== taf1 – Taz1-interacting factor 1, Schizosaccharomyces pombe ==

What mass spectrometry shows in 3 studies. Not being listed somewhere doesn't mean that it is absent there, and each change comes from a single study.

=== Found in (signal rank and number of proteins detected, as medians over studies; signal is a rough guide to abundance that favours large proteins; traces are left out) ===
* cultured cells: no. 2000 of 3600 (1 study)

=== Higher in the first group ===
* phosphate-free medium for 8 h vs before starvation [Schizosaccharomyces pombe whole-cell lysates]: 1.5-fold
* phosphate-free medium for 12 h vs before starvation [Schizosaccharomyces pombe whole-cell lysates]: 2.1-fold
* phosphate-free medium for 24 h vs before starvation [Schizosaccharomyces pombe whole-cell lysates]: 2.8-fold

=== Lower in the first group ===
* phosphate starvation for 12 h vs phosphate-replete medium [culture medium of Schizosaccharomyces pombe cells grown in defined synthetic medium for 12 h]: 1.6-fold (n=3)